## Polar metabolites in Prochlorococcus MED4 cultures 48 hours after high-dose P-SSP7 infection

Non-axenic Prochlorococcus marinus MED4 cultures were infected with the T7-like cyanophage P-SSP7 at about 0.7 viruses per host cell and compared with uninfected cultures after 48 hours. Particulate polar metabolites were measured by HILIC LC-MS in positive mode. T7-like phages degrade host DNA and reuse its nucleotides to copy their own genomes.

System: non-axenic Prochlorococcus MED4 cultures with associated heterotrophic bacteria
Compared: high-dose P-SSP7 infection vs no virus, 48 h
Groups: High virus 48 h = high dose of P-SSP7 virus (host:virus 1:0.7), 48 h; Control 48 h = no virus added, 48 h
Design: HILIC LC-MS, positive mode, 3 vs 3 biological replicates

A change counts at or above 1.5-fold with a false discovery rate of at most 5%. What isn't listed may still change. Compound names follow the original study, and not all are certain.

Of 35 compounds tested, 8 were higher and 9 lower in “High virus 48 h” than in “Control 48 h”.

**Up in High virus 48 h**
Hypotaurine; 4.1x
Deoxyadenosine; 4x
Hypoxanthine; 3.7x
Cytosine; 3.7x
Dimethylsulfoniopropionate; 2.4x
Ergothioneine; 2.2x
Guanine; 2.2x
Proline betaine; 1.9x

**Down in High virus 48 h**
Glutathione disulfide; 55x
Aspartic acid; 23x
Glutamic acid; 5x
Glutamine; 4.8x
Homoserine; 4.5x
Threonine; 4.2x
Serine; 3.5x
Adenosine; 2.5x
Tyrosine; 1.8x

Infected cultures have more deoxyadenosine, hypoxanthine, cytosine and guanine. These nucleobases and nucleosides would be expected if host DNA were being broken down. Glutathione disulfide and aspartic acid are among the strongest decreases, with glutamic acid, glutamine, homoserine, threonine and serine also lower. Measurements are per culture volume and include heterotrophic bacteria and lysing cells.